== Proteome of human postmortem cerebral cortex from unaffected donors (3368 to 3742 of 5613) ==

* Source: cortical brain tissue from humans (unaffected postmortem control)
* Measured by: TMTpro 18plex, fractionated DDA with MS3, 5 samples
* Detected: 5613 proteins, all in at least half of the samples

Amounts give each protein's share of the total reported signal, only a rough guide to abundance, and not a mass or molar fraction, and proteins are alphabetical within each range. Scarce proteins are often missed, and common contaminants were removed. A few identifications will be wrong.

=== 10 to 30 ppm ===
* Alanine--tRNA ligase, mitochondrial (AARS2) [Q5JTZ9]
* ATP-binding cassette sub-family A member 2 (ABCA2) [Q9BZC7]
* Mitochondrial potassium channel ATP-binding subunit (ABCB8) [Q9NUT2]
* ATP-binding cassette sub-family F member 2 (ABCF2) [Q9UG63]
* Monoacylglycerol lipase ABHD6 (ABHD6) [Q9BV23]
* Actin-binding LIM protein 3 (ABLIM3) [O94929]
* Adenylate cyclase type 1 (ADCY1) [Q08828]
* ADP-ribosylhydrolase ARH3 (ADPRS) [Q9NX46]
* Protein argonaute-3 (AGO3/AGO1/AGO4) [Q9H9G7]
* 1-acyl-sn-glycerol-3-phosphate acyltransferase alpha (AGPAT1) [Q99943]
* 1-acyl-sn-glycerol-3-phosphate acyltransferase delta (AGPAT4) [Q9NRZ5]
* Apoptosis-inducing factor 3 (AIFM3) [Q96NN9]
* A-kinase anchor protein 1, mitochondrial (AKAP1) [Q92667]
* A-kinase anchor protein 10, mitochondrial (AKAP10) [O43572]
* A-kinase anchor protein 9 (AKAP9) [Q99996]
* Chitobiosyldiphosphodolichol beta-mannosyltransferase (ALG1) [Q9BT22]
* Alpha-1,3/1,6-mannosyltransferase ALG2 (ALG2) [Q9H553]
* Protein AMBP (AMBP) [P02760]
* Ankyrin repeat and IBR domain-containing protein 1 (ANKIB1) [Q9P2G1]
* Amine oxidase [copper-containing] 3 (AOC3) [Q16853]
* AP-3 complex subunit mu-1 (AP3M1) [Q9Y2T2]
* ADP-ribosylation factor GTPase-activating protein 3 (ARFGAP3) [Q9NP61]
* Arginine and glutamate-rich protein 1 (ARGLU1) [Q9NWB6]
* Rho GTPase-activating protein 39 (ARHGAP39) [Q9C0H5]
* Rho guanine nucleotide exchange factor 6 (ARHGEF6) [Q15052]
* E3 ubiquitin-protein ligase ARIH1 (ARIH1) [Q9Y4X5]
* ADP-ribosylation factor-like protein 1 (ARL1) [P40616]
* Armadillo repeat-containing protein 8 (ARMC8) [Q8IUR7]
* Armadillo-like helical domain-containing protein 3 (ARMH3) [Q5T2E6]
* Arylsulfatase B (ARSB) [P15848]
* Arf-GAP with SH3 domain, ANK repeat and PH domain-containing protein 3 (ASAP3/AMH) [Q8TDY4]
* Asparagine synthetase [glutamine-hydrolyzing] (ASNS) [P08243]
* Cysteine protease ATG4B (ATG4B) [Q9Y4P1]
* Atlastin-2 (ATL2) [Q8NHH9]
* Renin receptor (ATP6AP2) [O75787]
* Phospholipid-transporting ATPase IB (ATP8A2) [Q9NTI2]
* Beta-1,3-glucosyltransferase (B3GLCT) [Q6Y288]
* Beclin-1 (BECN1) [Q14457]
* Biogenesis of lysosome-related organelles complex 1 subunit 1 (BLOC1S1) [P78537]
* BolA-like protein 3 (BOLA3) [Q53S33]
* Golgi-resident adenosine 3',5'-bisphosphate 3'-phosphatase (BPNT2) [Q9NX62]
* Nucleosome-remodeling factor subunit BPTF (BPTF) [Q12830]
* Butyrophilin subfamily 2 member A1 (BTN2A1) [Q7KYR7]
* UPF0729 protein C18orf32 (C18orf32) [Q8TCD1]
* UPF0598 protein C8orf82 (C8orf82) [Q6P1X6]
* Guided entry of tail-anchored proteins factor CAMLG (CAMLG) [P49069]
* Cullin-associated NEDD8-dissociated protein 2 (CAND2) [O75155]
* F-actin-uncapping protein LRRC16A (CARMIL1) [Q5VZK9]
* Caveolae-associated protein 2 (CAVIN2) [O95810]
* Cerebellin-4 (CBLN4) [Q9NTU7]
* Coiled-coil domain-containing protein 127 (CCDC127) [Q96BQ5]
* Mitochondrial potassium channel (CCDC51) [Q96ER9]
* Vacuolar fusion protein CCZ1 homolog (CCZ1/CCZ1B) [P86791]
* Cadherin-8 (CDH8) [P55286]
* Cadherin-9 (CDH9) [Q9ULB4]
* Cell death-inducing p53-target protein 1 (CDIP1) [Q9H305]
* Cyclin-dependent kinase 14 (CDK14) [O94921]
* Cyclin-dependent kinase inhibitor 1B (CDKN1B) [P46527]
* Ceramide synthase 1 (CERS1) [P27544]
* Complement factor I (CFI) [P05156]
* Beta-chimaerin (CHN2) [P52757]
* Chloride channel CLIC-like protein 1 (CLCC1) [Q96S66]
* H(+)/Cl(-) exchange transporter 3 (CLCN3) [P51790]
* H(+)/Cl(-) exchange transporter 6 (CLCN6) [P51797]
* Putative lipid scramblase CLPTM1 (CLPTM1) [O96005]
* Calsyntenin-3 (CLSTN3) [Q9BQT9]
* Clavesin-1 (CLVS1) [Q8IUQ0]
* CCR4-NOT transcription complex subunit 1 (CNOT1) [A5YKK6]
* Cytochrome c oxidase assembly factor 5 (COA5) [Q86WW8]
* Cytochrome c oxidase assembly factor 7 (COA7) [Q96BR5]
* COMM domain-containing protein 9 (COMMD9) [Q9P000]
* 2-methoxy-6-polyprenyl-1,4-benzoquinol methylase, mitochondrial (COQ5) [Q5HYK3]
* Ubiquinone biosynthesis monooxygenase COQ6, mitochondrial (COQ6) [Q9Y2Z9]
* Atypical kinase COQ8A, mitochondrial (COQ8A) [Q8NI60]
* Copine-2 (CPNE2) [Q96FN4]
* Serine/threonine-protein phosphatase CPPED1 (CPPED1) [Q9BRF8]
* Cleavage and polyadenylation specificity factor subunit 6 (CPSF6) [Q16630]
* Tyrosine-protein kinase CSK (CSK) [P41240]
* Cysteine and glycine-rich protein 2 (CSRP2) [Q16527]
* Cathepsin K (CTSK) [P43235]
* Cullin-4A (CUL4A) [Q13619]
* NADPH oxidase 2 (CYBB) [P04839]
* Cytochrome P450 4X1 (CYP4X1) [Q8N118]
* DDB1- and CUL4-associated factor 7 (DCAF7) [P61962]
* m7GpppX diphosphatase (DCPS) [Q96C86]
* Triacylglycerol hydrolase DDHD2 (DDHD2) [O94830]
* DDRGK domain-containing protein 1 (DDRGK1) [Q96HY6]
* ATP-dependent RNA helicase DDX42 (DDX42) [Q86XP3]
* Deoxyribose-phosphate aldolase (DERA) [Q9Y315]
* DNA fragmentation factor subunit alpha (DFFA) [O00273]
* Deoxyguanosine kinase, mitochondrial (DGUOK) [Q16854]
* Dickkopf-related protein 3 (DKK3) [Q9UBP4]
* Dedicator of cytokinesis protein 5 (DOCK5) [Q9H7D0]
* Developmentally-regulated GTP-binding protein 1 (DRG1) [Q9Y295]
* Dynein light chain Tctex-type 1 (DYNLT1) [P63172]
* EF-hand domain-containing protein D1 (EFHD1) [Q9BUP0]
* Egl nine homolog 1 (EGLN1) [Q9GZT9]
* EH domain-containing protein 4 (EHD4) [Q9H223]
* Translation initiation factor eIF2B subunit gamma (EIF2B3) [Q9NR50]
* Translation initiation factor eIF2B subunit epsilon (EIF2B5) [Q13144]
* Eukaryotic translation initiation factor 3 subunit M (EIF3M) [Q7L2H7]
* Eukaryotic translation initiation factor 6 (EIF6) [P56537]
* Elongator complex protein 1 (ELP1) [O95163]
* ER membrane protein complex subunit 8 (EMC8) [O43402]
* Bis(5'-adenosyl)-triphosphatase ENPP4 (ENPP4) [Q9Y6X5]
* Ephrin type-A receptor 7 (EPHA7) [Q15375]
* Ephrin type-B receptor 3 (EPHB3/EPHA6) [P54753]
* Bifunctional epoxide hydrolase 2 (EPHX2) [P34913]
* Endoplasmic reticulum-Golgi intermediate compartment protein 1 (ERGIC1) [Q969X5]
* Endoplasmic reticulum metallopeptidase 1 (ERMP1) [Q7Z2K6]
* Actin-associated protein FAM107A (FAM107A) [O95990]
* Protein FAM131B (FAM131B) [Q86XD5]
* Protein FAM3C (FAM3C) [Q92520]
* Ubiquitin-like FUBI-ribosomal protein eS30 fusion protein (FAU) [P62861]
* Fibulin-1 (FBLN1) [P23142]
* Adrenodoxin, mitochondrial (FDX1) [P10109]
* Glutamate carboxypeptidase 2 (FOLH1/FOLH1B) [Q04609]
* FERM domain-containing protein 4A (FRMD4A) [Q9P2Q2]
* Protein furry homolog (FRY) [Q5TBA9]
* Frataxin, mitochondrial (FXN) [Q16595]
* Ras GTPase-activating protein-binding protein 1 (G3BP1) [Q13283]
* Gamma-aminobutyric acid receptor subunit alpha-3 (GABRA3) [P34903]
* Gamma-aminobutyric acid receptor subunit beta-3 (GABRB3) [P28472]
* Gamma-aminobutyric acid receptor subunit gamma-2 (GABRG2) [P18507]
* Galactocerebrosidase (GALC) [P54803]
* Golgi to ER traffic protein 4 homolog (GET4) [Q7L5D6]
* FAD-linked sulfhydryl oxidase ALR (GFER) [P55789]
* Geranylgeranyl pyrophosphate synthase (GGPS1) [O95749]
* Glutathione hydrolase 5 proenzyme (GGT5) [P36269]
* Growth hormone-inducible transmembrane protein (GHITM) [Q9H3K2]
* Glucose-induced degradation protein 8 homolog (GID8) [Q9NWU2]
* GTPase IMAP family member 4 (GIMAP4) [Q9NUV9]
* ARF GTPase-activating protein GIT2 (GIT2) [Q14161]
* Mannose-1-phosphate guanylyltransferase regulatory subunit alpha (GMPPA) [Q96IJ6]
* Mannose-1-phosphate guanylyltransferase catalytic subunit beta (GMPPB) [Q9Y5P6]
* GMP reductase 1 (GMPR) [P36959]
* Guanine nucleotide-binding protein G(i) subunit alpha-3 (GNAI3) [P08754]
* Golgin subfamily A member 7B (GOLGA7B) [Q2TAP0]
* Golgi membrane protein 1 (GOLM1) [Q8NBJ4]
* Glycerophosphocholine phosphodiesterase GPCPD1 (GPCPD1) [Q9NPB8]
* Transmembrane glycoprotein NMB (GPNMB) [Q14956]
* Progranulin (GRN) [P28799]
* Eukaryotic peptide chain release factor GTP-binding subunit ERF3B (GSPT2) [Q8IYD1]
* Glutathione S-transferase A4 (GSTA4) [O15217]
* Maleylacetoacetate isomerase (GSTZ1) [O43708]
* GTP-binding protein 1 (GTPBP1) [O00178]
* Guanylate cyclase soluble subunit alpha-1 (GUCY1A1) [Q02108]
* Holocytochrome c-type synthase (HCCS) [P53701]
* Haloacid dehalogenase-like hydrolase domain-containing protein 3 (HDHD3) [Q9BSH5]
* HLA class I histocompatibility antigen, B alpha chain (HLA-B) [P01889]
* High mobility group nucleosome-binding domain-containing protein 5 (HMGN5) [P82970]
* Heterogeneous nuclear ribonucleoprotein F (HNRNPF) [P52597]
* Estradiol 17-beta-dehydrogenase 11 (HSD17B11) [Q8NBQ5]
* Protein HTATIP2 (HTATIP2) [Q9BUP3]
* Serine protease HTRA1 (HTRA1) [Q92743]
* Huntingtin-interacting protein K (HYPK) [Q9NX55]
* Iron-sulfur cluster assembly factor IBA57, mitochondrial (IBA57) [Q5T440]
* Insulin-degrading enzyme (IDE) [P14735]
* Intraflagellar transport protein 27 homolog (IFT27) [Q9BW83]
* Immunoglobulin heavy variable 5-51 (IGHV5-51/IGHV5-10-1) [A0A0C4DH38]
* Immunoglobulin kappa variable 2-28 (IGKV2-28/IGKV2D-28/IGKV2-40/…) [A0A075B6P5]
* Inositol polyphosphate 4-phosphatase type II (INPP4B) [O15327]
* IQ motif and SEC7 domain-containing protein 3 (IQSEC3) [Q9UPP2]
* Iron-sulfur cluster assembly 1 homolog, mitochondrial (ISCA1) [Q9BUE6]
* Iron-sulfur cluster assembly 2 homolog, mitochondrial (ISCA2) [Q86U28]
* Integrin alpha-6 (ITGA6) [P23229]
* Junctional cadherin 5-associated protein (JCAD) [Q9P266]
* Junction-mediating and -regulatory protein (JMY) [Q8N9B5]
* Potassium voltage-gated channel subfamily A member 1 (KCNA1) [Q09470]
* ATP-sensitive inward rectifier potassium channel 10 (KCNJ10) [P78508]
* 3-ketodihydrosphingosine reductase (KDSR) [Q06136]
* Uncharacterized protein KIAA1755 (KIAA1755) [Q5JYT7]
* Kallikrein-6 (KLK6) [Q92876]
* L-2-hydroxyglutarate dehydrogenase, mitochondrial (L2HGDH) [Q9H9P8]
* Lysosome-associated membrane glycoprotein 5 (LAMP5) [Q9UJQ1]
* Ragulator complex protein LAMTOR3 (LAMTOR3) [Q9UHA4]
* Ragulator complex protein LAMTOR4 (LAMTOR4) [Q0VGL1]
* Ragulator complex protein LAMTOR5 (LAMTOR5) [O43504]
* LETM1 domain-containing protein 1 (LETMD1) [Q6P1Q0]
* Volume-regulated anion channel subunit LRRC8B (LRRC8B) [Q6P9F7]
* Leucine-rich repeat flightless-interacting protein 1 (LRRFIP1) [Q32MZ4]
* Leucine-rich repeat flightless-interacting protein 2 (LRRFIP2) [Q9Y608]
* Leucine-rich repeat transmembrane neuronal protein 2 (LRRTM2) [O43300]
* U6 snRNA-associated Sm-like protein LSm3 (LSM3) [P62310]
* Leucine zipper protein 1 (LUZP1) [Q86V48]
* Tyrosine-protein kinase Lyn (LYN) [P07948]
* LysM and putative peptidoglycan-binding domain-containing protein 1 (LYSMD1) [Q96S90]
* Leucine zipper putative tumor suppressor 1 (LZTS1) [Q9Y250]
* Microtubule-associated serine/threonine-protein kinase 1 (MAST1) [Q9Y2H9]
* Membrane-bound acylglycerophosphatidylinositol O-acyltransferase MBOAT7 (MBOAT7) [Q96N66]
* Methylmalonyl-CoA epimerase, mitochondrial (MCEE) [Q96PE7]
* Mitochondrial calcium uniporter regulator 1 (MCUR1) [Q96AQ8]
* Magnesium-dependent phosphatase 1 (MDP1) [Q86V88]
* MTOR-associated protein MEAK7 (MEAK7) [Q6P9B6]
* E3 ubiquitin-protein ligase MGRN1 (MGRN1) [O60291]
* [F-actin]-monooxygenase MICAL1 (MICAL1) [Q8TDZ2]
* Calcium uptake protein 1, mitochondrial (MICU1) [Q9BPX6]
* Muscular LMNA-interacting protein (MLIP) [Q5VWP3]
* MMS19 nucleotide excision repair protein homolog (MMS19) [Q96T76]
* Myeloid cell nuclear differentiation antigen (MNDA) [P41218]
* Mannosyl-oligosaccharide glucosidase (MOGS) [Q13724]
* DBH-like monooxygenase protein 1 (MOXD1) [Q6UVY6]
* Multiple PDZ domain protein (MPDZ) [O75970]
* Large ribosomal subunit protein uL3m (MRPL3) [P09001]
* Large ribosomal subunit protein uL30m (MRPL30) [Q8TCC3]
* Large ribosomal subunit protein mL38 (MRPL38) [Q96DV4]
* Large ribosomal subunit protein mL49 (MRPL49) [Q13405]
* Large ribosomal subunit protein mL62 (MRPL58) [Q14197]
* Small ribosomal subunit protein mS25 (MRPS25) [P82663]
* Small ribosomal subunit protein mS26 (MRPS26) [Q9BYN8]
* Small ribosomal subunit protein mS35 (MRPS35) [P82673]
* NADH-ubiquinone oxidoreductase chain 1 (MT-ND1) [P03886]
* Mitochondrial fission regulator 1-like (MTFR1L) [Q9H019]
* Myosin regulatory light polypeptide 9 (MYL9) [P24844]
* N-alpha-acetyltransferase 35, NatC auxiliary subunit (NAA35) [Q5VZE5]
* NAC-alpha domain-containing protein 1 (NACAD) [O15069]
* Nuclear cap-binding protein subunit 1 (NCBP1) [Q09161]
* NADH dehydrogenase [ubiquinone] 1 alpha subcomplex assembly factor 8 (NDUFAF8) [A1L188]
* Nectin-3 (NECTIN3) [Q9NQS3]
* NHL repeat-containing protein 2 (NHLRC2) [Q8NBF2]
* Neuroligin-3 (NLGN3) [Q9NZ94]
* NmrA-like family domain-containing protein 1 (NMRAL1) [Q9HBL8]
* Glycylpeptide N-tetradecanoyltransferase 2 (NMT2) [O60551]
* Sterol-4-alpha-carboxylate 3-dehydrogenase, decarboxylating (NSDHL) [Q15738]
* Cytosolic 5'-nucleotidase 3A (NT5C3A) [Q9H0P0]
* 5'-nucleotidase domain-containing protein 1 (NT5DC1) [Q5TFE4]
* NUAK family SNF1-like kinase 1 (NUAK1) [O60285]
* Iron-sulfur cluster transfer protein NUBPL (NUBPL) [Q8TB37]
* NudC domain-containing protein 1 (NUDCD1) [Q96RS6]
* NudC domain-containing protein 2 (NUDCD2) [Q8WVJ2]
* Bis(5'-nucleosyl)-tetraphosphatase [asymmetrical] (NUDT2) [P50583]
* Protein numb homolog (NUMB) [P49757]
* OCIA domain-containing protein 2 (OCIAD2) [Q56VL3]
* Olfactomedin-like protein 1 (OLFML1) [Q6UWY5]
* Deubiquitinase OTUD6B (OTUD6B) [Q8N6M0]
* Polyadenylate-binding protein 2 (PABPN1) [Q86U42]
* Phosphofurin acidic cluster sorting protein 2 (PACS2) [Q86VP3]
* Pantothenate kinase 2, mitochondrial (PANK2) [Q9BZ23]
* Pterin-4-alpha-carbinolamine dehydratase (PCBD1) [P61457]
* Poly(rC)-binding protein 3 (PCBP3) [P57721]
* Phosphoenolpyruvate carboxykinase [GTP], mitochondrial (PCK2) [Q16822]
* PEST proteolytic signal-containing nuclear protein (PCNP) [Q8WW12]
* Neuroendocrine convertase 2 (PCSK2) [P16519]
* 3',5'-cyclic-AMP phosphodiesterase 4B (PDE4B) [Q07343]
* Pyruvate dehydrogenase phosphatase regulatory subunit, mitochondrial (PDPR) [Q8NCN5]
* Phosphoglycerate mutase 2 (PGAM2) [P15259]
* Phosphatase and actin regulator 3 (PHACTR3) [Q96KR7]
* Phosphorylase b kinase regulatory subunit beta (PHKB) [Q93100]
* GPI-anchor transamidase component PIGT (PIGT) [Q969N2]
* Peptidyl-prolyl cis-trans isomerase NIMA-interacting 4 (PIN4) [Q9Y237]
* Pleckstrin homology domain-containing family A member 2 (PLEKHA2) [Q9HB19]
* Pleckstrin homology domain-containing family O member 2 (PLEKHO2) [Q8TD55]
* Protein PML (PML) [P29590]
* Paraneoplastic antigen-like protein 8B (PNMA8B) [Q9ULN7]
* Pinin (PNN) [Q9H307]
* GDP-fucose protein O-fucosyltransferase 1 (POFUT1) [Q9H488]
* Serum paraoxonase/arylesterase 1 (PON1) [P27169]
* Protein phosphatase 1 regulatory subunit 12C (PPP1R12C) [Q9BZL4]
* Protein phosphatase 1 regulatory subunit 1B (PPP1R1B) [Q9UD71]
* Serine/threonine-protein phosphatase 2A 56 kDa regulatory subunit beta isoform (PPP2R5B) [Q15173]
* 5'-AMP-activated protein kinase catalytic subunit alpha-1 (PRKAA1) [Q13131]
* 5'-AMP-activated protein kinase catalytic subunit alpha-2 (PRKAA2) [P54646]
* 5'-AMP-activated protein kinase subunit beta-1 (PRKAB1) [Q9Y478]
* Serine/threonine-protein kinase PRP4 homolog (PRP4K) [Q13523]
* Pre-mRNA-processing factor 40 homolog A (PRPF40A) [O75400]
* Pre-mRNA-processing factor 6 (PRPF6) [O94906]
* Phosphoribosyltransferase domain-containing protein 1 (PRTFDC1) [Q9NRG1]
* Proteasome subunit beta type-10 (PSMB10) [P40306]
* Proteasome inhibitor PI31 subunit (PSMF1) [Q92530]
* Small ribosomal subunit protein mS39 (PTCD3) [Q96EY7]
* Tyrosine-protein phosphatase non-receptor type 1 (PTPN1) [P18031]
* Receptor-type tyrosine-protein phosphatase epsilon (PTPRE) [P23469]
* Receptor-type tyrosine-protein phosphatase-like N (PTPRN) [Q16849]
* Uncharacterized protein FLJ45252 (Q6ZSR9)
* Ras-related protein Rab-9A (RAB9A) [P51151]
* RNA-binding Raly-like protein (RALYL) [Q86SE5]
* Ran-binding protein 3 (RANBP3) [Q9H6Z4]
* Ras GTPase-activating protein nGAP (RASAL2) [Q9UJF2]
* Ribokinase (RBKS) [Q9H477]
* RNA-binding protein 12 (RBM12) [Q9NTZ6]
* RNA-binding protein 25 (RBM25) [P49756]
* RNA-binding protein 3 (RBM3) [P98179]
* RNA-binding protein 4 (RBM4/RBM4B) [Q9BWF3]
* Calcipressin-2 (RCAN2) [Q14206]
* ATP-dependent DNA helicase Q1 (RECQL) [P46063]
* Reticulophagy regulator 2 (RETREG2) [Q8NC44]
* Regulating synaptic membrane exocytosis protein 3 (RIMS3) [Q9UJD0]
* RAD50-interacting protein 1 (RINT1) [Q6NUQ1]
* Roundabout homolog 2 (ROBO2) [Q9HCK4]
* Ribosomal protein S6 kinase alpha-3 (RPS6KA3) [P51812]
* Ribosomal L1 domain-containing protein 1 (RSL1D1) [O76021]
* RUN and FYVE domain-containing protein 1 (RUFY1) [Q96T51]
* RUN domain-containing protein 3A (RUNDC3A) [Q59EK9]
* RWD domain-containing protein 1 (RWDD1) [Q9H446]
* Small COPII coat GTPase SAR1B (SAR1B) [Q9Y6B6]
* U4/U6.U5 tri-snRNP-associated protein 1 (SART1) [O43290]
* Secretory carrier-associated membrane protein 2 (SCAMP2) [O15127]
* Neuroendocrine protein 7B2 (SCG5) [P05408]
* Protein scribble homolog (SCRIB) [Q14160]
* Protein transport protein Sec16A (SEC16A) [O15027]
* Semaphorin-4B (SEMA4B) [Q9NPR2]
* Semaphorin-7A (SEMA7A) [O75326]
* Septin-10 (SEPTIN10) [Q9P0V9]
* Heparin cofactor 2 (SERPIND1) [P05546]
* Alpha-2-antiplasmin (SERPINF2) [P08697]
* Histone-lysine N-methyltransferase SETD7 (SETD7) [Q8WTS6]
* Splicing factor 3A subunit 3 (SF3A3) [Q12874]
* Splicing factor 3B subunit 6 (SF3B6) [Q9Y3B4]
* Delta-sarcoglycan (SGCD) [Q92629]
* SH3 and PX domain-containing protein 2B (SH3PXD2B) [A1X283]
* Superkiller complex protein 2 (SKIC2) [Q15477]
* Sodium-dependent phosphate transporter 2 (SLC20A2) [Q08357]
* Mitochondrial adenyl nucleotide antiporter SLC25A23 (SLC25A23) [Q9BV35]
* Mitochondrial glutathione transporter SLC25A40 (SLC25A40) [Q8TBP6]
* Sodium-coupled neutral amino acid transporter 3 (SLC38A3) [Q99624]
* SAFB-like transcription modulator (SLTM) [Q9NWH9]
* WD40 repeat-containing protein SMU1 (SMU1) [Q2TAY7]
* Histone-lysine N-methyltransferase SMYD3 (SMYD3) [Q9H7B4]
* VPS10 domain-containing receptor SorCS3 (SORCS3) [Q9UPU3]
* Sprouty-related, EVH1 domain-containing protein 1 (SPRED1) [Q7Z699]
* Serine palmitoyltransferase 1 (SPTLC1) [O15269]
* Sulfide:quinone oxidoreductase, mitochondrial (SQOR) [Q9Y6N5]
* Signal recognition particle receptor subunit alpha (SRPRA) [P08240]
* Serine racemase (SRR) [Q9GZT4]
* Serine/arginine repetitive matrix protein 2 (SRRM2) [Q9UQ35]
* Serine/arginine-rich splicing factor 5 (SRSF5) [Q13243]
* Serine/arginine-rich splicing factor 9 (SRSF9) [Q13242]
* Double-stranded RNA-binding protein Staufen homolog 1 (STAU1) [O95793]
* Sulfotransferase 1A1 (SULT1A1) [P50225]
* TBC1 domain family member 13 (TBC1D13) [Q9NVG8]
* Tubulin-specific chaperone C (TBCC) [Q15814]
* TBC domain-containing protein kinase-like protein (TBCK) [Q8TEA7]
* Tudor and KH domain-containing protein (TDRKH) [Q9Y2W6]
* Teneurin-3 (TENM3) [Q9P273]
* Calcineurin B homologous protein 3 (TESC) [Q96BS2]
* THO complex subunit 3 (THOC3) [Q96J01]
* Thiamine-triphosphatase (THTPA) [Q9BU02]
* Rho guanine nucleotide exchange factor TIAM1 (TIAM1) [Q13009]
* Mitochondrial import inner membrane translocase subunit Tim21 (TIMM21) [Q9BVV7]
* Thymidine kinase 2, mitochondrial (TK2) [O00142]
* Protein TMED8 (TMED8) [Q6PL24]
* Trimethyllysine dioxygenase, mitochondrial (TMLHE) [Q9NVH6]
* Tumor necrosis factor alpha-induced protein 8-like protein 3 (TNFAIP8L3) [Q5GJ75]
* Tumor protein D53 (TPD52L1) [Q16890]
* Trafficking protein particle complex subunit 4 (TRAPPC4) [Q9Y296]
* Trafficking protein particle complex subunit 5 (TRAPPC5) [Q8IUR0]
* Tripartite motif-containing protein 46 (TRIM46) [Q7Z4K8]
* Tubulin gamma-2 chain (TUBG2/TUBG1) [Q9NRH3]
* Thioredoxin domain-containing protein 12 (TXNDC12) [O95881]
* UDP-N-acetylhexosamine pyrophosphorylase-like protein 1 (UAP1L1) [Q3KQV9]
* Serine/threonine-protein kinase ULK3 (ULK3) [Q6PHR2]
* Ubiquitin carboxyl-terminal hydrolase 24 (USP24) [Q9UPU5]
* Ubiquitin carboxyl-terminal hydrolase 54 (USP54) [Q70EL1]
* Vasodilator-stimulated phosphoprotein (VASP) [P50552]
* Vacuolar protein-sorting-associated protein 36 (VPS36) [Q86VN1]
* Vam6/Vps39-like protein (VPS39) [Q96JC1]
* Vacuolar protein sorting-associated protein 4B (VPS4B) [O75351]
* Vacuolar protein sorting-associated protein 8 homolog (VPS8) [Q8N3P4]
* Vesicle transport through interaction with t-SNAREs homolog 1B (VTI1B) [Q9UEU0]
* von Willebrand factor A domain-containing protein 8 (VWA8) [A3KMH1]
* Tryptophan--tRNA ligase, mitochondrial (WARS2) [Q9UGM6]
* WAS protein family homolog 6 (WASH6P/WASHC1/WASH4P) [Q9NQA3]
* WASH complex subunit 5 (WASHC5) [Q12768]
* WD repeat-containing protein 20 (WDR20) [Q8TBZ3]
* WD repeat domain phosphoinositide-interacting protein 3 (WDR45B) [Q5MNZ6]
* Methylosome protein WDR77 (WDR77) [Q9BQA1]
* WD repeat-containing protein 91 (WDR91) [A4D1P6]
* Y-box-binding protein 1 (YBX1) [P67809]
* Tyrosine-protein kinase Yes (YES1) [P07947]
* YLP motif-containing protein 1 (YLPM1) [P49750]
* YTH domain-containing family protein 3 (YTHDF3) [Q7Z739]
* Zinc finger FYVE domain-containing protein 1 (ZFYVE1) [Q9HBF4]
* Zinc finger matrin-type protein 2 (ZMAT2) [Q96NC0]
* BUB3-interacting and GLEBS motif-containing protein ZNF207 (ZNF207) [O43670]
* Protein zyg-11 homolog B (ZYG11B) [Q9C0D3]